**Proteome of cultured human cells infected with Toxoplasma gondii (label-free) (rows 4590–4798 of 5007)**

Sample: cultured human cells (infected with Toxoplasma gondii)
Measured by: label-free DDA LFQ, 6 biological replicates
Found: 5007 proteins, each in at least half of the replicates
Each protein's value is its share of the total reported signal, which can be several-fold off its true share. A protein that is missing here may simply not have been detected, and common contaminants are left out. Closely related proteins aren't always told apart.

rank	gene	name	organism	share (ppm)	found in
4590	POLR1H	DNA-directed RNA polymerase I subunit RPA12	Homo sapiens	4.5	6/6
4591	TGGT1_239310	ribose-5-phosphate isomerase	Toxoplasma gondii	4.5	5/6
4592	NR2C2AP	Nuclear receptor 2C2-associated protein	Homo sapiens	4.5	4/6
4593	SLAIN2	SLAIN motif-containing protein 2	Homo sapiens	4.5	4/6
4594	TGGT1_212820	Ubiquitin family protein	Toxoplasma gondii	4.5	5/6
4595	TMEM177	Transmembrane protein 177	Homo sapiens	4.5	4/6
4596	CRELD2	Protein disulfide isomerase CRELD2	Homo sapiens	4.5	4/6
4597	WDR4	tRNA (guanine-N(7)-)-methyltransferase non-catalytic subunit WDR4	Homo sapiens	4.5	4/6
4598	PAAF1	Proteasomal ATPase-associated factor 1	Homo sapiens	4.5	4/6
4599	SGF29	SAGA-associated factor 29	Homo sapiens	4.4	5/6
4600	CORO1A	Coronin-1A	Homo sapiens	4.4	3/6
4601	AP1S1	AP-1 complex subunit sigma-1A	Homo sapiens	4.4	4/6
4602	UAP1L1	UDP-N-acetylhexosamine pyrophosphorylase-like protein 1	Homo sapiens	4.4	6/6
4603	MYO1E	Unconventional myosin-Ie	Homo sapiens	4.4	5/6
4604	NELFCD	Negative elongation factor C/D	Homo sapiens	4.4	6/6
4605	CHMP7	Charged multivesicular body protein 7	Homo sapiens	4.4	4/6
4606	EAPP	E2F-associated phosphoprotein	Homo sapiens	4.4	3/6
4607	HOXD13	Homeobox protein Hox-D13	Homo sapiens	4.4	5/6
4608	TGGT1_214840	AP2 domain transcription factor AP2X-7	Toxoplasma gondii	4.4	4/6
4609	TGGT1_312270	Rhoptry protein ROP13	Toxoplasma gondii	4.4	4/6
4610	ISCA2	Iron-sulfur cluster assembly 2 homolog, mitochondrial	Homo sapiens	4.4	4/6
4611	CDCA7	Cell division cycle-associated protein 7	Homo sapiens	4.4	6/6
4612	YIF1B	Protein YIF1B	Homo sapiens	4.4	4/6
4613	YAF2	YY1-associated factor 2	Homo sapiens	4.3	4/6
4614	MFN2	Mitofusin-2	Homo sapiens	4.3	6/6
4615	MICAL3	[F-actin]-monooxygenase MICAL3	Homo sapiens	4.3	3/6
4616	APOO	MICOS complex subunit MIC26	Homo sapiens	4.3	3/6
4617	CLK2	Dual specificity protein kinase CLK2	Homo sapiens	4.3	6/6
4618	TGGT1_318710	ATP-binding cassette sub-family F member 1	Toxoplasma gondii	4.3	5/6
4619	TGGT1_216590	HEAT repeat-containing protein	Toxoplasma gondii	4.3	5/6
4620	RPS6KA1	Ribosomal protein S6 kinase alpha-1	Homo sapiens	4.3	3/6
4621	GABARAP/GABARAPL1	Gamma-aminobutyric acid receptor-associated protein	Homo sapiens	4.3	3/6
4622	SMPD4	Sphingomyelin phosphodiesterase 4	Homo sapiens	4.3	4/6
4623	TUBB3	Tubulin beta-3 chain	Homo sapiens	4.3	3/6
4624	TGGT1_315220	Rhoptry protein ROP14	Toxoplasma gondii	4.3	5/6
4625	DHCR24	Delta(24)-sterol reductase	Homo sapiens	4.2	4/6
4626	SCYL2	SCY1-like protein 2	Homo sapiens	4.2	3/6
4627	TGGT1_267350	Small nuclear ribonucleoprotein Sm D1	Toxoplasma gondii	4.2	5/6
4628	OPA3	Optic atrophy 3 protein	Homo sapiens	4.2	6/6
4629	ELF2	ETS-related transcription factor Elf-2	Homo sapiens	4.2	5/6
4630	RPUSD4	Pseudouridylate synthase RPUSD4, mitochondrial	Homo sapiens	4.2	5/6
4631	OXSM	3-oxoacyl-[acyl-carrier-protein] synthase, mitochondrial	Homo sapiens	4.2	4/6
4632	TGGT1_294350	DEAD/DEAH box helicase domain-containing protein	Toxoplasma gondii	4.2	4/6
4633	TGGT1_210810	Uncharacterized protein	Toxoplasma gondii	4.2	4/6
4634	MEN1	Menin	Homo sapiens	4.2	5/6
4635	NCEH1	Neutral cholesterol ester hydrolase 1	Homo sapiens	4.2	5/6
4636	ACADS	Short-chain specific acyl-CoA dehydrogenase, mitochondrial	Homo sapiens	4.2	5/6
4637	CAMKK1	Calcium/calmodulin-dependent protein kinase kinase 1	Homo sapiens	4.2	6/6
4638	ATP13A1	Endoplasmic reticulum transmembrane helix translocase	Homo sapiens	4.2	6/6
4639	WFS1	Wolframin	Homo sapiens	4.1	3/6
4640	GOLM1	Golgi membrane protein 1	Homo sapiens	4.1	4/6
4641	TGGT1_304955	Serine/threonine specific protein phosphatase	Toxoplasma gondii	4.1	5/6
4642	MCM3AP	Germinal-center associated nuclear protein	Homo sapiens	4.1	4/6
4643	TAF6L	TAF6-like RNA polymerase II p300/CBP-associated factor-associated factor 65 kDa subunit 6L	Homo sapiens	4.1	5/6
4644	OTUD4	OTU domain-containing protein 4	Homo sapiens	4.1	4/6
4645	ANAPC10	Anaphase-promoting complex subunit 10	Homo sapiens	4.1	3/6
4646	DBT	Lipoamide acyltransferase component of branched-chain alpha-keto acid dehydrogenase complex, mitochondrial	Homo sapiens	4.1	4/6
4647	ARID4B	AT-rich interactive domain-containing protein 4B	Homo sapiens	4.1	3/6
4648	TGGT1_279100	Transmembrane protein	Toxoplasma gondii	4	4/6
4649	PPP2R5E	Serine/threonine-protein phosphatase 2A 56 kDa regulatory subunit epsilon isoform	Homo sapiens	4	5/6
4650	ASAH1	Acid ceramidase	Homo sapiens	4	4/6
4651	TGGT1_321570	Beta-hydroxyacyl-acyl carrier protein dehydratase (FABZ)	Toxoplasma gondii	4	5/6
4652	MPC2	Mitochondrial pyruvate carrier 2	Homo sapiens	4	5/6
4653	ACTR5	Actin-related protein 5	Homo sapiens	4	4/6
4654	DYNLL2	Dynein light chain 2, cytoplasmic	Homo sapiens	4	5/6
4655	TGGT1_265180	Uncharacterized protein	Toxoplasma gondii	4	4/6
4656	TGGT1_231480	Putative GCN1	Toxoplasma gondii	4	6/6
4657	EED	Polycomb protein EED	Homo sapiens	4	5/6
4658	RAB24	Ras-related protein Rab-24	Homo sapiens	4	5/6
4659	ASMTL	Probable bifunctional dTTP/UTP pyrophosphatase/methyltransferase protein	Homo sapiens	4	4/6
4660	TAB2	TGF-beta-activated kinase 1 and MAP3K7-binding protein 2	Homo sapiens	4	4/6
4661	UBXN6	UBX domain-containing protein 6	Homo sapiens	4	5/6
4662	CHAC2	Glutathione-specific gamma-glutamylcyclotransferase 2	Homo sapiens	4	4/6
4663	GK/GK3	Glycerol kinase	Homo sapiens	4	4/6
4664	MBD4	Methyl-CpG-binding domain protein 4	Homo sapiens	3.9	4/6
4665	BET1	BET1 homolog	Homo sapiens	3.9	4/6
4666	VPS16	Vacuolar protein sorting-associated protein 16 homolog	Homo sapiens	3.9	4/6
4667	VRK2	Serine/threonine-protein kinase VRK2	Homo sapiens	3.9	4/6
4668	CETN3	Centrin-3	Homo sapiens	3.9	6/6
4669	SLC39A6	Zinc transporter ZIP6	Homo sapiens	3.9	4/6
4670	TGGT1_229420	Putative cytochrome c	Toxoplasma gondii	3.9	5/6
4671	USP8	Ubiquitin carboxyl-terminal hydrolase 8	Homo sapiens	3.9	4/6
4672	HAUS8	HAUS augmin-like complex subunit 8	Homo sapiens	3.9	3/6
4673	TGGT1_271888	Putative 3-ketoacyl-CoA reductase	Toxoplasma gondii	3.9	5/6
4674	TGGT1_283540	Uncharacterized protein	Toxoplasma gondii	3.9	3/6
4675	DUS1L	tRNA-dihydrouridine(16/17) synthase [NAD(P)(+)]-like	Homo sapiens	3.9	4/6
4676	PDPK1/PDPK2P	3-phosphoinositide-dependent protein kinase 1	Homo sapiens	3.9	5/6
4677	GRK2	Beta-adrenergic receptor kinase 1	Homo sapiens	3.9	5/6
4678	CLPTM1L	Lipid scramblase CLPTM1L	Homo sapiens	3.9	5/6
4679	METTL16	RNA N(6)-adenosine-methyltransferase METTL16	Homo sapiens	3.8	3/6
4680	ENDOG	Endonuclease G, mitochondrial	Homo sapiens	3.8	4/6
4681	INTS11	Integrator complex subunit 11	Homo sapiens	3.8	5/6
4682	TGGT1_299780	Transmembrane protein	Toxoplasma gondii	3.8	6/6
4683	EXO1	Exonuclease 1	Homo sapiens	3.8	4/6
4684	TGGT1_313290	MORN repeat-containing protein	Toxoplasma gondii	3.8	4/6
4685	TGGT1_313370	Leucine rich repeat protein	Toxoplasma gondii	3.8	3/6
4686	MKLN1	Muskelin	Homo sapiens	3.8	5/6
4687	TGGT1_286730	SRP19 protein	Toxoplasma gondii	3.8	4/6
4688	C2orf49	Ashwin	Homo sapiens	3.8	3/6
4689	ANKMY2	Ankyrin repeat and MYND domain-containing protein 2	Homo sapiens	3.8	5/6
4690	TGGT1_263630	Transmembrane protein	Toxoplasma gondii	3.8	3/6
4691	GTF2H2C/GTF2H2	General transcription factor IIH subunit 2-like protein	Homo sapiens	3.8	5/6
4692	ZBED1	E3 SUMO-protein ligase ZBED1	Homo sapiens	3.8	5/6
4693	GALNT7	N-acetylgalactosaminyltransferase 7	Homo sapiens	3.8	6/6
4694	TGGT1_278270	Nucleolar protein 10	Toxoplasma gondii	3.8	3/6
4695	SHC1	SHC-transforming protein 1	Homo sapiens	3.7	5/6
4696	TGGT1_308920	Splicing factor U2AF protein	Toxoplasma gondii	3.7	4/6
4697	TNIP1	TNFAIP3-interacting protein 1	Homo sapiens	3.7	6/6
4698	EFL1	Elongation factor-like GTPase 1	Homo sapiens	3.7	4/6
4699	PARP2	Poly [ADP-ribose] polymerase 2	Homo sapiens	3.7	6/6
4700	RAB6B	Ras-related protein Rab-6B	Homo sapiens	3.7	4/6
4701	DNAJC13	DnaJ homolog subfamily C member 13	Homo sapiens	3.7	4/6
4702	SLC4A7	Sodium bicarbonate cotransporter 3	Homo sapiens	3.7	5/6
4703	ATF7	Cyclic AMP-dependent transcription factor ATF-7	Homo sapiens	3.7	4/6
4704	TGGT1_314750	Ribosomal L1p/L10e family protein	Toxoplasma gondii	3.7	6/6
4705	BORCS5	BLOC-1-related complex subunit 5	Homo sapiens	3.7	4/6
4706	TONSL	Tonsoku-like protein	Homo sapiens	3.7	3/6
4707	PIBF1	Progesterone-induced-blocking factor 1	Homo sapiens	3.7	4/6
4708	TGGT1_260180	Uncharacterized protein	Toxoplasma gondii	3.7	6/6
4709	ANKRD40	Ankyrin repeat domain-containing protein 40	Homo sapiens	3.7	3/6
4710	SPIN1	Spindlin-1	Homo sapiens	3.7	3/6
4711	TGGT1_285180	S1/P1 nuclease	Toxoplasma gondii	3.6	5/6
4712	TGGT1_244460	Uncharacterized protein	Toxoplasma gondii	3.6	4/6
4713	CCDC88A	Girdin	Homo sapiens	3.6	4/6
4714	EDRF1	Erythroid differentiation-related factor 1	Homo sapiens	3.6	4/6
4715	RSBN1	Lysine-specific demethylase 9	Homo sapiens	3.6	4/6
4716	CWC25	Pre-mRNA-splicing factor CWC25 homolog	Homo sapiens	3.6	3/6
4717	TGGT1_313070	Transmembrane protein	Toxoplasma gondii	3.6	4/6
4718	CARNMT1	Carnosine N-methyltransferase	Homo sapiens	3.6	6/6
4719	CTSA	Lysosomal protective protein	Homo sapiens	3.6	3/6
4720	SORT1	Sortilin	Homo sapiens	3.6	6/6
4721	TGGT1_273370	Coatomer subunit gamma	Toxoplasma gondii	3.6	4/6
4722	PTTG1	Securin	Homo sapiens	3.5	4/6
4723	TGGT1_213900	Regulator of chromosome condensation RCC1	Toxoplasma gondii	3.5	4/6
4724	FKBP9/FKBP9P1	Peptidyl-prolyl cis-trans isomerase FKBP9	Homo sapiens	3.5	4/6
4725	TGGT1_257150	NOT2 / NOT3 / NOT5 family protein	Toxoplasma gondii	3.5	5/6
4726	SLC7A6OS	Probable RNA polymerase II nuclear localization protein SLC7A6OS	Homo sapiens	3.5	3/6
4727	KIF18B	Kinesin-like protein KIF18B	Homo sapiens	3.5	4/6
4728	STX3	Syntaxin-3	Homo sapiens	3.5	4/6
4729	TGGT1_246500	Surp module domain-containing protein	Toxoplasma gondii	3.5	5/6
4730	TGGT1_311870	WD domain, G-beta repeat-containing protein	Toxoplasma gondii	3.5	4/6
4731	EXOC3	Exocyst complex component 3	Homo sapiens	3.5	4/6
4732	TRAPPC5	Trafficking protein particle complex subunit 5	Homo sapiens	3.5	4/6
4733	TGGT1_258870B	Transmembrane protein	Toxoplasma gondii	3.5	3/6
4734	CMC4	Cx9C motif-containing protein 4	Homo sapiens	3.4	3/6
4735	STK10	Serine/threonine-protein kinase 10	Homo sapiens	3.4	3/6
4736	TGGT1_310150	AMP-binding enzyme domain-containing protein	Toxoplasma gondii	3.4	4/6
4737	KATNA1	Katanin p60 ATPase-containing subunit A1	Homo sapiens	3.4	4/6
4738	CD47	Leukocyte surface antigen CD47	Homo sapiens	3.4	3/6
4739	TGGT1_236070	Pyrroline-5-carboxylate reductase	Toxoplasma gondii	3.4	4/6
4740	TGGT1_240590	DNA-directed RNA polymerase II RPB5	Toxoplasma gondii	3.4	5/6
4741	RIPK2	Receptor-interacting serine/threonine-protein kinase 2	Homo sapiens	3.4	4/6
4742	EXOC5	Exocyst complex component 5	Homo sapiens	3.3	3/6
4743	STK38L	Serine/threonine-protein kinase 38-like	Homo sapiens	3.3	4/6
4744	SIL1	Nucleotide exchange factor SIL1	Homo sapiens	3.3	4/6
4745	PCNT	Pericentrin	Homo sapiens	3.3	3/6
4746	SPTLC2	Serine palmitoyltransferase 2	Homo sapiens	3.3	4/6
4747	TGGT1_269885B	Rhoptry metalloprotease toxolysin TLN1	Toxoplasma gondii	3.3	4/6
4748	CAMK2G	Calcium/calmodulin-dependent protein kinase type II subunit gamma	Homo sapiens	3.3	4/6
4749	ACYP1	Acylphosphatase-1	Homo sapiens	3.2	6/6
4750	DYNC2LI1	Cytoplasmic dynein 2 light intermediate chain 1	Homo sapiens	3.2	5/6
4751	NCAPH2	Condensin-2 complex subunit H2	Homo sapiens	3.2	3/6
4752	TGGT1_226590	Putative cytochrome C oxidase subunit IIa	Toxoplasma gondii	3.2	3/6
4753	TGGT1_314970	Protein SEY1 homolog	Toxoplasma gondii	3.2	3/6
4754	TGGT1_294010	Threonylcarbamoyl-AMP synthase	Toxoplasma gondii	3.2	4/6
4755	BORCS7	BLOC-1-related complex subunit 7	Homo sapiens	3.2	3/6
4756	TGGT1_259040	Transmembrane protein	Toxoplasma gondii	3.2	4/6
4757	VPS51	Vacuolar protein sorting-associated protein 51 homolog	Homo sapiens	3.2	4/6
4758	POM121	Nuclear envelope pore membrane protein POM 121	Homo sapiens	3.2	3/6
4759	TGGT1_314070	Uncharacterized protein	Toxoplasma gondii	3.2	4/6
4760	TGGT1_293510	Poly(ADP-ribose) polymerase and DNA-Ligase Zn-finger region domain-containing protein	Toxoplasma gondii	3.2	4/6
4761	TSR3	18S rRNA aminocarboxypropyltransferase	Homo sapiens	3.2	3/6
4762	PDP1	[Pyruvate dehydrogenase [acetyl-transferring]]-phosphatase 1, mitochondrial	Homo sapiens	3.2	4/6
4763	FIS1	Mitochondrial fission 1 protein	Homo sapiens	3.2	4/6
4764	CPT1A	Carnitine O-palmitoyltransferase 1, liver isoform	Homo sapiens	3.2	5/6
4765	GNB4	Guanine nucleotide-binding protein subunit beta-4	Homo sapiens	3.2	3/6
4766	TGGT1_256770	RNA helicase	Toxoplasma gondii	3.1	3/6
4767	RTN1	Reticulon-1	Homo sapiens	3.1	4/6
4768	CASK	Peripheral plasma membrane protein CASK	Homo sapiens	3.1	3/6
4769	PODXL	Podocalyxin	Homo sapiens	3.1	3/6
4770	HECTD3	E3 ubiquitin-protein ligase HECTD3	Homo sapiens	3.1	3/6
4771	TAOK1	Serine/threonine-protein kinase TAO1	Homo sapiens	3.1	3/6
4772	TGGT1_248370	Putative prefoldin subunit 6	Toxoplasma gondii	3.1	4/6
4773	CLASRP	CLK4-associating serine/arginine rich protein	Homo sapiens	3.1	3/6
4774	ANKRD54	Ankyrin repeat domain-containing protein 54	Homo sapiens	3.1	4/6
4775	CEP43	Centrosomal protein 43	Homo sapiens	3.1	4/6
4776	UBE2Z	Ubiquitin-conjugating enzyme E2 Z	Homo sapiens	3.1	3/6
4777	DLX2/DLX5	Homeobox protein DLX-2	Homo sapiens	3	3/6
4778	TGGT1_258580	Rhoptry protein ROP17	Toxoplasma gondii	3	3/6
4779	SEC24A	Protein transport protein Sec24A	Homo sapiens	3	4/6
4780	ATP6AP2	Renin receptor	Homo sapiens	3	3/6
4781	SRXN1	Sulfiredoxin-1	Homo sapiens	3	3/6
4782	TGGT1_275480	Myb family DNA-binding domain-containing protein	Toxoplasma gondii	3	3/6
4783	HSPA12A	Heat shock 70 kDa protein 12A	Homo sapiens	3	3/6
4784	USP47	Ubiquitin carboxyl-terminal hydrolase 47	Homo sapiens	3	4/6
4785	TGGT1_270640	RNA recognition motif-containing protein	Toxoplasma gondii	3	3/6
4786	F11R	Junctional adhesion molecule A	Homo sapiens	3	3/6
4787	QSOX2	Sulfhydryl oxidase 2	Homo sapiens	3	3/6
4788	ITGA6	Integrin alpha-6	Homo sapiens	3	5/6
4789	PNKP	Bifunctional polynucleotide phosphatase/kinase	Homo sapiens	3	3/6
4790	NCKIPSD	NCK-interacting protein with SH3 domain	Homo sapiens	3	4/6
4791	TGGT1_238180	Putative 26s proteasome regulatory complex subunit	Toxoplasma gondii	3	3/6
4792	RFX1	MHC class II regulatory factor RFX1	Homo sapiens	3	3/6
4793	TGGT1_320140	Putative ubiquinol-cytochrome c reductase hinge protein	Toxoplasma gondii	3	4/6
4794	TGGT1_223840	ATP citrate synthase	Toxoplasma gondii	3	5/6
4795	MCAM	Cell surface glycoprotein MUC18	Homo sapiens	2.9	4/6
4796	ATL3	Atlastin-3	Homo sapiens	2.9	4/6
4797	RAB23	Ras-related protein Rab-23	Homo sapiens	2.9	4/6
4798	ATG9A	Autophagy-related protein 9A	Homo sapiens	2.9	3/6